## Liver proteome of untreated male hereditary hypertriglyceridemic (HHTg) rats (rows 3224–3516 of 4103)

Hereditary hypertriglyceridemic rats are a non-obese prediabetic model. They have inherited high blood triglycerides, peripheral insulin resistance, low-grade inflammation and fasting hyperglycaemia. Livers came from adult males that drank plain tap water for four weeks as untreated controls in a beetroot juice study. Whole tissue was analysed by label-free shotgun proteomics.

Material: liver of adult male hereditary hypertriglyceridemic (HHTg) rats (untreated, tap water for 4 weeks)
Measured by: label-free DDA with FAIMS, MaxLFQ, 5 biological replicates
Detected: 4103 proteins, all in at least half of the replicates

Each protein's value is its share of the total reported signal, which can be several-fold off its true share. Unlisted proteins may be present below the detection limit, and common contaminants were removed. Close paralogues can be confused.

| rank | gene | accession | description | amount (ppm) |
| --- | --- | --- | --- | --- |
| 3224 | Jchain | G3V6G1 | Joining chain of multimeric IgA and IgM | 11 |
| 3225 | Sik3 | M0RD40 | Serine/threonine-protein kinase SIK3 | 11 |
| 3226 | Smim20 | C0HLM6 | Small integral membrane protein 20 | 11 |
| 3227 | Mid1ip1 | Q6P7D5 | Mid1-interacting protein 1 | 11 |
| 3228 | Tial1 | Q5BJN3 | Nucleolysin TIAR | 11 |
| 3229 | Cdk5 | Q03114 | Cyclin-dependent kinase 5 | 11 |
| 3230 | Trim47 | D3ZA22 | E3 ubiquitin-protein ligase TRIM47 | 11 |
| 3231 | Slc25a23 | M0R4V4 | Mitochondrial adenyl nucleotide antiporter SLC25A23 | 11 |
| 3232 | Gapvd1 | D4A022 | GTPase activating protein and VPS9 domains 1 | 11 |
| 3233 | Cgnl1 | D4A3V5 | Cingulin-like 1 | 11 |
| 3234 | Rmc1 | Q5PPI8 | Regulator of MON1-CCZ1 complex | 11 |
| 3235 | Polr2c | Q5EB90 | DNA-directed RNA polymerase II subunit RPB3 | 11 |
| 3236 | Osbpl1a | Q8K4M9 | Oxysterol-binding protein-related protein 1 | 11 |
| 3237 | Sf3a2 | Q6AXT8 | Splicing factor 3A subunit 2 | 11 |
| 3238 | Dus3l | Q3KRC5 | tRNA-dihydrouridine(47) synthase [NAD(P)(+)]-like | 11 |
| 3239 | Syvn1 | F7FG68 | RING-type E3 ubiquitin transferase | 11 |
| 3240 | Nap1l1 | Q9Z2G8 | Nucleosome assembly protein 1-like 1 | 11 |
| 3241 | Ivns1abp | A0A0G2K427 | Influenza virus NS1A binding protein | 11 |
| 3242 | Smyd5 | D3ZII8 | Protein-lysine N-trimethyltransferase SMYD5 | 11 |
| 3243 | Vps51 | F1M4I4 | Vacuolar protein sorting-associated protein 51 homolog | 11 |
| 3244 | Ctdsp1 | B1WC24 | protein-serine/threonine phosphatase | 11 |
| 3245 | Arfgap3 | Q4KLN7 | ADP-ribosylation factor GTPase-activating protein 3 | 11 |
| 3246 | Stx2 | P50279 | Syntaxin-2 | 11 |
| 3247 | Ccdc43 | Q5BK07 | Coiled-coil domain-containing protein 43 | 11 |
| 3248 | Ints3 | D3ZUT9 | Integrator complex subunit 3 | 11 |
| 3249 | Tat | P04694 | Tyrosine aminotransferase | 11 |
| 3250 | Lgals1 | P11762 | Galectin-1 | 11 |
| 3251 | Prkacb | P68182 | cAMP-dependent protein kinase catalytic subunit beta | 11 |
| 3252 | Slc25a21 | Q99JD3 | Mitochondrial 2-oxodicarboxylate carrier | 11 |
| 3253 | Tbc1d23 | D4AAH9 | TBC1 domain family member 23 | 11 |
| 3254 | Pde2a | Q01062 | cGMP-dependent 3',5'-cyclic phosphodiesterase | 11 |
| 3255 | Pld4 | G3V904 | Phospholipase D family, member 4 | 11 |
| 3256 | Tmem135 | Q5U4F4 | Transmembrane protein 135 | 11 |
| 3257 | Zfp207 | Q498C9 | RCG33491, isoform CRA_b | 11 |
| 3258 | Nup188 | F1LRC6 | Nucleoporin NUP188 | 11 |
| 3259 | Tubgcp2 | B2RYP8 |  | 11 |
| 3260 | P20762 | P20762 | Ig gamma-2C chain C region | 11 |
| 3261 | Mrps28 | Q6TXG8 | LRRGT00031 | 11 |
| 3262 | Bin1 | O08839 | Myc box-dependent-interacting protein 1 | 11 |
| 3263 | Rabep2 | Q62835 | Rab GTPase-binding effector protein 2 | 11 |
| 3264 | Fam83h | D3ZRK0 | Family with sequence similarity 83, member H | 11 |
| 3265 | Amfr | A0A0G2K437 | E3 ubiquitin-protein ligase AMFR | 11 |
| 3266 | Nup107 | P52590 | Nuclear pore complex protein Nup107 | 11 |
| 3267 | Xrcc6 | E9PT85 | X-ray repair cross complementing 6 | 11 |
| 3268 | Slc30a10 | D3ZJB7 | Solute carrier family 30, member 10 | 11 |
| 3269 | Sfxn2 | G3V8N0 | Sideroflexin 2 | 11 |
| 3270 | Gltpd2 | E9PTH4 |  | 11 |
| 3271 | Otub2 | D3ZAR8 | ubiquitinyl hydrolase 1 | 11 |
| 3272 | Sars2 | D3ZM09 | Serine--tRNA ligase, mitochondrial | 11 |
| 3273 | Eif2d | Q5PPG7 | Eukaryotic translation initiation factor 2D | 11 |
| 3274 | Pals1 | B4F7E7 | Protein PALS1 | 11 |
| 3275 | Poldip3 | D4A2B0 | Polymerase delta-interacting protein 3 | 11 |
| 3276 | Rab8b | P70550 | Ras-related protein Rab-8B | 11 |
| 3277 | Bud31 | O70454 | Protein BUD31 homolog | 11 |
| 3278 | Ifit1 | F1LPS6 | Interferon-induced protein with tetratricopeptide repeats 1 | 10 |
| 3279 | Tmx3 | M0R402 | Protein disulfide-isomerase TMX3 | 10 |
| 3280 | Ddo | D3ZDM7 | D-aspartate oxidase | 10 |
| 3281 | Fndc3a | D3ZEA0 | Fibronectin type III domain containing 3a | 10 |
| 3282 | Ganc | D4A7G5 | Glucosidase, alpha; neutral C | 10 |
| 3283 | Trappc5 | B0BNE3 | Trafficking protein particle complex subunit 5 | 10 |
| 3284 | Tfrc | Q99376 | Transferrin receptor protein 1 | 10 |
| 3285 | Lrrfip2 | Q4V7E8 | Leucine-rich repeat flightless-interacting protein 2 | 10 |
| 3286 | Babam2 | Q6P7Q1 | BRISC and BRCA1-A complex member 2 | 10 |
| 3287 | Eif2b4 | Q63186 | Translation initiation factor eIF2B subunit delta | 10 |
| 3288 | Wdr91 | B2RYI0 | WD repeat-containing protein 91 | 10 |
| 3289 | Supt16h | D4A4J0 | FACT complex subunit | 10 |
| 3290 | Micu1 | Q6P6Q9 | Calcium uptake protein 1, mitochondrial | 10 |
| 3291 | Fbxo4 | D3ZIH4 | F-box only protein 4 | 10 |
| 3292 | Mrpl28 | D3ZJY1 | Large ribosomal subunit protein bL28m | 10 |
| 3293 | Cdc5l | O08837 | Cell division cycle 5-like protein | 10 |
| 3294 | Kiaa1671 | A0A0G2JZ88 | KIAA1671 homolog | 10 |
| 3295 | Ubqln2 | D4AA63 | Ubiquilin 2 | 10 |
| 3296 | Chuk | G3V926 | Inhibitor of nuclear factor kappa-B kinase subunit alpha | 10 |
| 3297 | Esrp2 | B2RYJ8 | Epithelial splicing regulatory protein 2 | 10 |
| 3298 | Atg4b | A0A0G2QC33 | Cysteine protease ATG4B | 10 |
| 3299 | Paqr9 | F1LWK5 |  | 10 |
| 3300 | Pcnx3 | D3ZSQ1 | Pecanex-like protein | 10 |
| 3301 | Klkb1 | P14272 | Plasma kallikrein | 10 |
| 3302 | Relch | D3ZJ01 | RAB11-binding protein RELCH | 10 |
| 3303 | Dnajb2 | B2RYA8 | LOC689593 protein | 10 |
| 3304 | Wdr45 | Q5U2Y0 | WD repeat domain phosphoinositide-interacting protein 4 | 10 |
| 3305 | Anxa7 | Q6IRJ7 | Annexin | 10 |
| 3306 | Lgals3bp | O70513 | Galectin-3-binding protein | 10 |
| 3307 | Alg3 | F1M8K7 | Dol-P-Man:Man(5)GlcNAc(2)-PP-Dol alpha-1,3-mannosyltransferase | 10 |
| 3308 | Slk | O08815 | STE20-like serine/threonine-protein kinase | 10 |
| 3309 | Bub3 | D4A567 | BUB3 mitotic checkpoint protein | 10 |
| 3310 | Pex12 | O88177 | Peroxisome assembly protein 12 | 10 |
| 3311 | Mta2 | B2GV01 | Metastasis-associated gene family, member 2 | 10 |
| 3312 | Septin4 | A0A096MJN4 | Septin-4 | 10 |
| 3313 | Irf3 | Q5XIB0 | Interferon regulatory factor 3 | 10 |
| 3314 | Clns1a | Q04753 | Methylosome subunit pICln | 10 |
| 3315 | Dnajc25 | Q5BJW9 | DnaJ homolog subfamily C member 25 | 10 |
| 3316 | Mme | P07861 | Neprilysin | 10 |
| 3317 | Eif2b3 | P70541 | Translation initiation factor eIF2B subunit gamma | 10 |
| 3318 | Sdf2 | D4A4H5 | Stromal cell derived factor 2 | 10 |
| 3319 | Nup160 | D3ZBL6 | Nucleoporin 160 | 10 |
| 3320 | Fnta | Q04631 | Protein farnesyltransferase/geranylgeranyltransferase type-1 subunit alpha | 10 |
| 3321 | Mocs3 | D4A8L5 | Adenylyltransferase and sulfurtransferase MOCS3 | 10 |
| 3322 | Ncbp1 | Q56A27 | Nuclear cap-binding protein subunit 1 | 9.9 |
| 3323 | Pnpla6 | M0R715 | Patatin-like phospholipase domain containing 6 | 9.9 |
| 3324 | Pgam5 | Q562B5 | Serine/threonine-protein phosphatase PGAM5, mitochondrial | 9.9 |
| 3325 | Yod1 | Q32Q05 | Ubiquitin thioesterase OTU1 | 9.9 |
| 3326 | Myo5b | P70569 | Unconventional myosin-Vb | 9.9 |
| 3327 | Ckap4 | D3ZH41 | Cytoskeleton-associated protein 4 | 9.9 |
| 3328 | Rab3gap1 | P69735 | Rab3 GTPase-activating protein catalytic subunit | 9.9 |
| 3329 | A0A0G2K9L0 | A0A0G2K9L0 |  | 9.9 |
| 3330 | Tom1l2 | A0A0G2K9L2 | Target of myb1 like 2 membrane trafficking protein | 9.9 |
| 3331 | Ubqln4 | D4A3P1 | Ubiquilin-4 | 9.9 |
| 3332 | Larp1b | Q66HE8 |  | 9.9 |
| 3333 | Pglyrp2 | M0R485 | Peptidoglycan recognition protein 2 | 9.9 |
| 3334 | Epb41l2 | D3ZM69 | Erythrocyte membrane protein band 4.1-like 2 | 9.9 |
| 3335 | Rufy1 | F1LR42 | RUN and FYVE domain-containing protein 1 | 9.9 |
| 3336 | Ppp4c | Q5BJ92 | Serine/threonine-protein phosphatase 4 catalytic subunit | 9.9 |
| 3337 | Cdc123 | Q62834 | Translation initiation factor eIF2 assembly protein | 9.9 |
| 3338 | Vps16 | Q642A9 |  | 9.8 |
| 3339 | Rbmxl1/Rbmxrtl | D4AE41 | RNA binding motif protein, X-linked-like-1 | 9.8 |
| 3340 | Dock1 | D3ZZW1 |  | 9.8 |
| 3341 | Gsk3b | P18266 | Glycogen synthase kinase-3 beta | 9.8 |
| 3342 | Xrcc5 | G3V817 | X-ray repair cross-complementing protein 5 | 9.8 |
| 3343 | Tomm34 | Q3KRD5 | Mitochondrial import receptor subunit TOM34 | 9.8 |
| 3344 | A0A0G2JW03 | A0A0G2JW03 |  | 9.8 |
| 3345 | Stambp | Q8R424 | STAM-binding protein | 9.8 |
| 3346 | Szt2 | D3ZUQ8 | SZT2 subunit of KICSTOR complex | 9.8 |
| 3347 | Nfib | O70185 | Nuclear factor 1 | 9.8 |
| 3348 | Sf3b4 | Q6AYL5 | Splicing factor 3B subunit 4 | 9.8 |
| 3349 | Agfg2 | A0A0G2K7G2 | ArfGAP with FG repeats 2 | 9.8 |
| 3350 | Thoc2 | A0A0G2K8V3 | THO complex subunit 2 | 9.8 |
| 3351 | Prmt5 | D4A0E8 | Protein arginine N-methyltransferase 5 | 9.8 |
| 3352 | Nasp | Q66HD3 | Nuclear autoantigenic sperm protein | 9.7 |
| 3353 | Glyr1 | Q5RKH0 | Cytokine-like nuclear factor N-PAC | 9.7 |
| 3354 | Epb41l1 | Q9WTP0 | Band 4.1-like protein 1 | 9.7 |
| 3355 | Itfg1 | Q8R4E1 | T-cell immunomodulatory protein | 9.7 |
| 3356 | Ptpn12 | G3V7Q4 | Protein-tyrosine-phosphatase | 9.7 |
| 3357 | Gopc | B4F775 | Golgi-associated PDZ and coiled-coil motif-containing protein | 9.7 |
| 3358 | Hpn | Q05511 | Serine protease hepsin | 9.7 |
| 3359 | Aif1 | P55009 | Allograft inflammatory factor 1 | 9.7 |
| 3360 | Slc25a51 | Q52KK3 | Mitochondrial nicotinamide adenine dinucleotide transporter SLC25A51 | 9.7 |
| 3361 | Spryd7 | Q5M7T2 | SPRY domain-containing protein 7 | 9.7 |
| 3362 | Dnajb1 | D3ZUU5 | DnaJ heat shock protein family (Hsp40) member B1 | 9.6 |
| 3363 | Ppp4r3a | D4ABC4 | Protein phosphatase 4, regulatory subunit 3A | 9.6 |
| 3364 | Gstm5 | Q9Z1B2 | Glutathione S-transferase Mu 5 | 9.6 |
| 3365 | Chac2 | Q641Z5 | Putative glutathione-specific gamma-glutamylcyclotransferase 2 | 9.6 |
| 3366 | Use1 | F1LQ22 | Vesicle transport protein USE1 | 9.6 |
| 3367 | Stx5 | Q08851 | Syntaxin-5 | 9.6 |
| 3368 | Hikeshi | Q5M808 | Protein Hikeshi | 9.6 |
| 3369 | Higd2al1 | D3ZU87 | HIG1 hypoxia inducible domain family, member 2A-like 1 | 9.6 |
| 3370 | Epm2aip1 | F1M471 | EPM2A interacting protein 1 | 9.6 |
| 3371 | Vasp | A0A0G2K9C0 | Vasodilator-stimulated phosphoprotein | 9.6 |
| 3372 | Wbp2 | Q8R478 | WW domain-binding protein 2 | 9.6 |
| 3373 | Tbcc | B2GUZ7 | Tubulin folding cofactor C | 9.6 |
| 3374 | Gabpa | D4ACQ9 | GA binding protein transcription factor subunit alpha | 9.6 |
| 3375 | Usp39 | B2GV41 | Ubiquitin carboxyl-terminal hydrolase 39 | 9.5 |
| 3376 | Ppp3ca/Ppp3cb | P63329 | Protein phosphatase 3 catalytic subunit alpha | 9.5 |
| 3377 | Rab2b | Q3B7V5 |  | 9.5 |
| 3378 | Stx7 | O70257 | Syntaxin-7 | 9.5 |
| 3379 | Smpdl3a | Q641Z7 | Cyclic GMP-AMP phosphodiesterase SMPDL3A | 9.5 |
| 3380 | Mrps34 | D4ABM5 | SplA/ryanodine receptor domain and SOCS box containing 3 | 9.5 |
| 3381 | Prpf3 | A0A0G2JTI7 | Pre-mRNA processing factor 3 | 9.4 |
| 3382 | Faf1 | Q924K2 | FAS-associated factor 1 | 9.4 |
| 3383 | Spg7 | Q7TT47 | Mitochondrial inner membrane m-AAA protease component paraplegin | 9.4 |
| 3384 | Twf2 | B0BMY7 | Twinfilin actin-binding protein 2 | 9.4 |
| 3385 | Hras | P20171 | GTPase HRas | 9.3 |
| 3386 | Pelp1 | Q56B11 | Proline-, glutamic acid- and leucine-rich protein 1 | 9.3 |
| 3387 | Efr3a | D4ADS9 | Protein EFR3 homolog A | 9.3 |
| 3388 | Baiap2 | Q6GMN2 | BAR/IMD domain-containing adapter protein 2 | 9.3 |
| 3389 | Wdr81 | D4A929 | WD repeat-containing protein 81 | 9.3 |
| 3390 | Ulk3 | D3ZHP7 | Serine/threonine-protein kinase ULK3 | 9.3 |
| 3391 | Manba | Q4FZV0 | Beta-mannosidase | 9.3 |
| 3392 | A0A140UHX2 | A0A140UHX2 |  | 9.3 |
| 3393 | Pafah1b3 | O35263 | Platelet-activating factor acetylhydrolase IB subunit alpha1 | 9.3 |
| 3394 | Armc10 | B1WBW4 | Armadillo repeat-containing protein 10 | 9.3 |
| 3395 | Ranbp3 | M0RD63 | RAN binding protein 3 | 9.2 |
| 3396 | Cnpy4 | B1WC84 | Canopy 4 homolog (Zebrafish) | 9.2 |
| 3397 | Arl2 | O08697 | ADP-ribosylation factor-like protein 2 | 9.2 |
| 3398 | Mrps9 | B0BN68 |  | 9.2 |
| 3399 | Gimd1 | B0BMZ3 | GTPase IMAP family member GIMD1 | 9.2 |
| 3400 | Abcb10 | Q5FVL8 | ATP-binding cassette sub-family B member 10, mitochondrial | 9.2 |
| 3401 | Slc29a1 | O54698 | Equilibrative nucleoside transporter 1 | 9.2 |
| 3402 | Ppp4r1 | Q8VI02 | Serine/threonine-protein phosphatase 4 regulatory subunit 1 | 9.2 |
| 3403 | Cyba | Q62737 | Cytochrome b-245 light chain | 9.2 |
| 3404 | Cmc4 | A0A0G2K2W2 | C-X9-C motif containing 4 | 9.2 |
| 3405 | Hectd3 | F1LVZ9 | E3 ubiquitin-protein ligase HECTD3 | 9.2 |
| 3406 | Scyl2 | A0A0G2JVC2 | SCY1-like protein 2 | 9.1 |
| 3407 | Nceh1 | B2GV54 | Neutral cholesterol ester hydrolase 1 | 9.1 |
| 3408 | Srrt | M0R7E6 |  | 9.1 |
| 3409 | Chmp7 | D4A7H9 | Charged multivesicular body protein 7 | 9.1 |
| 3410 | Rnf170 | M0R436 |  | 9.1 |
| 3411 | Ecsit | Q5XIC2 | Evolutionarily conserved signaling intermediate in Toll pathway, mitochondrial | 9.1 |
| 3412 | Creld1 | Q4V7F2 | Protein disulfide isomerase Creld1 | 9.1 |
| 3413 | Uqcc4 | D4ACY1 | Ubiquinol-cytochrome c reductase complex assembly factor 4 | 9.1 |
| 3414 | Ppm1g | F1LNI5 | Protein phosphatase 1G | 9.1 |
| 3415 | Coq4 | Q4FZU1 | Ubiquinone biosynthesis protein COQ4 homolog, mitochondrial | 9.1 |
| 3416 | Prmt1 | Q63009 | Protein arginine N-methyltransferase 1 | 9.1 |
| 3417 | Rpa1 | Q7TP21 | Replication protein A subunit | 9.1 |
| 3418 | Tjp3 | D3Z8G7 | Tight junction protein 3 | 9.1 |
| 3419 | Mocos | A0A1W2Q693 | Molybdenum cofactor sulfurase | 9 |
| 3420 | Setd3 | G3V6U9 | Actin-histidine N-methyltransferase | 9 |
| 3421 | Kdsr | D3Z9P1 |  | 9 |
| 3422 | Cav1 | P41350 | Caveolin-1 | 9 |
| 3423 | Ciao3 | Q5BK18 | Cytosolic iron-sulfur assembly component 3 | 9 |
| 3424 | Rab22a | B0BN19 |  | 9 |
| 3425 | Zranb2 | O35986 | Zinc finger Ran-binding domain-containing protein 2 | 9 |
| 3426 | Yif1b | Q6PEC3 | Protein YIF1B | 9 |
| 3427 | Sympk | A0A0G2K1E5 | Symplekin scaffold protein | 9 |
| 3428 | Mrpl16 | Q5M818 | Large ribosomal subunit protein uL16m | 9 |
| 3429 | Hip1r | F1LML7 | Huntingtin interacting protein 1 related | 9 |
| 3430 | Ric8a | Q80ZG1 | Chaperone Ric-8A | 8.9 |
| 3431 | Pnn | D3ZAY8 | Pinin | 8.9 |
| 3432 | Alkbh7 | M0R7T2 | Alpha-ketoglutarate-dependent dioxygenase alkB homolog 7, mitochondrial | 8.9 |
| 3433 | Arhgef7 | O55043 | Rho guanine nucleotide exchange factor 7 | 8.9 |
| 3434 | Nanp | Q5M969 | N-acylneuraminate-9-phosphatase | 8.9 |
| 3435 | Mtx3 | D3ZNK1 |  | 8.9 |
| 3436 | Akt1s1 | D3ZH75 | AKT1 substrate 1 | 8.9 |
| 3437 | Tp53i11 | B3DMA0 | Tumor protein p53-inducible protein 11 | 8.9 |
| 3438 | Mios | D3Z9C0 | Meiosis regulator for oocyte development | 8.9 |
| 3439 | Pip4k2c | O88370 | Phosphatidylinositol 5-phosphate 4-kinase type-2 gamma | 8.9 |
| 3440 | Hycc2 | Q4V7D4 | Family with sequence similarity 126, member B | 8.9 |
| 3441 | Prorp | B5DF07 | Mitochondrial ribonuclease P catalytic subunit | 8.9 |
| 3442 | Cr1l | Q63135 | Complement component receptor 1-like protein | 8.9 |
| 3443 | Sh3glb1 | Q6AYE2 | Endophilin-B1 | 8.8 |
| 3444 | Agpat3 | G3V648 | 1-acylglycerol-3-phosphate O-acyltransferase 3 | 8.8 |
| 3445 | Fhit | Q9JIX3 | Bis(5'-adenosyl)-triphosphatase | 8.8 |
| 3446 | Cldn3 | Q63400 | Claudin-3 | 8.8 |
| 3447 | D3ZQR5 | D3ZQR5 |  | 8.8 |
| 3448 | Wdr77 | Q4QR85 | Methylosome protein WDR77 | 8.8 |
| 3449 | Polr2a | D4A5A6 | DNA-directed RNA polymerase | 8.8 |
| 3450 | Stx4 | Q08850 | Syntaxin-4 | 8.8 |
| 3451 | Rcbtb2 | Q6P798 | RCC1 and BTB domain-containing protein 2 | 8.8 |
| 3452 | Fam120b | D4AE88 | Family with sequence similarity 120 member B | 8.8 |
| 3453 | Baiap2l1 | Q3KR97 | BAR/IMD domain-containing adapter protein 2-like 1 | 8.8 |
| 3454 | Exoc5 | P97878 | Exocyst complex component 5 | 8.8 |
| 3455 | Micu2 | Q99P63 | Calcium uptake protein 2, mitochondrial | 8.7 |
| 3456 | Gp5 | O08770 | Platelet glycoprotein V | 8.7 |
| 3457 | Supt6h | F1LR36 | SPT6 homolog, histone chaperone and transcription elongation factor | 8.7 |
| 3458 | Ptprd | M0RB22 |  | 8.7 |
| 3459 | A0A0G2K6C7 | A0A0G2K6C7 |  | 8.7 |
| 3460 | Lsm14a | B2GV58 | Lsm14a protein | 8.7 |
| 3461 | Mx1 | P18588 | Interferon-induced GTP-binding protein Mx1 | 8.7 |
| 3462 | Tbc1d2 | B5DFA1 | TBC1 domain family member 2A | 8.7 |
| 3463 | Ccdc91 | Q6AY97 | Coiled-coil domain-containing protein 91 | 8.7 |
| 3464 | Marco | M0R9F7 | Macrophage receptor with collagenous structure | 8.7 |
| 3465 | Pex7 | Q498S5 | Peroxisomal targeting signal 2 receptor | 8.7 |
| 3466 | Ldhb | P42123 | L-lactate dehydrogenase B chain | 8.7 |
| 3467 | Dmac2 | Q5I0I4 | Distal membrane-arm assembly complex protein 2 | 8.6 |
| 3468 | Cd82 | O70352 | CD82 antigen | 8.6 |
| 3469 | Stab2 | Q8CFM6 | Stabilin-2 | 8.6 |
| 3470 | St3gal6 | P61943 | Type 2 lactosamine alpha-2,3-sialyltransferase | 8.6 |
| 3471 | Smarca5 | F1LNL2 |  | 8.6 |
| 3472 | S100a13 | D3ZTB5 |  | 8.6 |
| 3473 | Lsm8 | B2RZB6 |  | 8.6 |
| 3474 | Uap1 | D3ZF39 | UDP-N-acetylglucosamine pyrophosphorylase 1 | 8.6 |
| 3475 | Stxbp3 | Q99PV2 | Syntaxin binding protein 3 | 8.6 |
| 3476 | Isca1 | Q80W96 | Iron-sulfur cluster assembly 1 homolog, mitochondrial | 8.5 |
| 3477 | Elp1 | Q8VHU4 | Elongator complex protein 1 | 8.5 |
| 3478 | Pde8a | Q76KC6 | Phosphodiesterase | 8.5 |
| 3479 | Kti12 | Q5I0L7 | Protein KTI12 homolog | 8.5 |
| 3480 | Rab35 | Q5U316 | Ras-related protein Rab-35 | 8.5 |
| 3481 | Aasdhppt | B2RYJ4 | L-aminoadipate-semialdehyde dehydrogenase-phosphopantetheinyl transferase | 8.5 |
| 3482 | LOC100361052 | F1LTY5 |  | 8.5 |
| 3483 | Ssrp1 | Q04931 | FACT complex subunit SSRP1 | 8.5 |
| 3484 | Aftph | D3ZQQ1 | Aftiphilin | 8.5 |
| 3485 | Psmg1 | D4AAH6 | Proteasome assembly chaperone 1 | 8.5 |
| 3486 | Fgd4 | O88387 | FYVE, RhoGEF and PH domain-containing protein 4 | 8.5 |
| 3487 | Washc3 | D3ZKX1 | WASH complex subunit 3 | 8.4 |
| 3488 | Nadk | F7EXV6 |  | 8.4 |
| 3489 | Diaph2 | A0A0G2JTM1 | Diaphanous-related formin 2 | 8.4 |
| 3490 | Rtp3 | D4A1N0 | Receptor (chemosensory) transporter protein 3 | 8.4 |
| 3491 | Mrps6 | F1M6D0 | Small ribosomal subunit protein bS6m | 8.4 |
| 3492 | Ezr | P31977 | Ezrin | 8.4 |
| 3493 | Mthfr | D4A7E8 | Methylenetetrahydrofolate reductase | 8.4 |
| 3494 | Znf830 | Q3MHS2 | Zinc finger protein 830 | 8.4 |
| 3495 | Dpysl3 | Q62952 | Dihydropyrimidinase-related protein 3 | 8.4 |
| 3496 | Lcat | P18424 | Phosphatidylcholine-sterol acyltransferase | 8.4 |
| 3497 | Mindy1 | Q5BJQ2 | Ubiquitin carboxyl-terminal hydrolase MINDY-1 | 8.4 |
| 3498 | Evi5 | D3ZJN9 | Ecotropic viral integration site 5 | 8.4 |
| 3499 | Dnaja4 | Q4QR73 | DnaJ (Hsp40) homolog, subfamily A, member 4 | 8.4 |
| 3500 | Tbce | Q5FVQ9 | Tubulin-specific chaperone E | 8.4 |
| 3501 | Pus10 | A0A0G2K0U8 | tRNA pseudouridine(55) synthase | 8.4 |
| 3502 | Pxmp4 | P59382 | Peroxisomal membrane protein 4 | 8.4 |
| 3503 | Edem3 | D4AB70 | alpha-1,2-Mannosidase | 8.4 |
| 3504 | Fibp | Q6P775 | Fibp protein | 8.4 |
| 3505 | F7F163 | F7F163 |  | 8.4 |
| 3506 | Agfg1 | Q4KLH5 | Arf-GAP domain and FG repeat-containing protein 1 | 8.3 |
| 3507 | Rasip1 | B5DF05 | Ras-interacting protein 1 | 8.3 |
| 3508 | Heatr6 | A1EC95 | HEAT repeat-containing protein 6 | 8.3 |
| 3509 | Insr | P15127 | Insulin receptor | 8.3 |
| 3510 | Nptn | P97546 | Neuroplastin | 8.3 |
| 3511 | Trmt10c | Q5U2R4 | tRNA methyltransferase 10 homolog C | 8.3 |
| 3512 | Nmi | F1LQS0 | N-myc (and STAT) interactor | 8.3 |
| 3513 | Arhgap35 | P81128 | Rho GTPase-activating protein 35 | 8.3 |
| 3514 | A0A0G2JYC4 | A0A0G2JYC4 |  | 8.3 |
| 3515 | Pcna | P04961 | Proliferating cell nuclear antigen | 8.3 |
| 3516 | Epb41l5 | Q5FVG2 | Band 4.1-like protein 5 | 8.3 |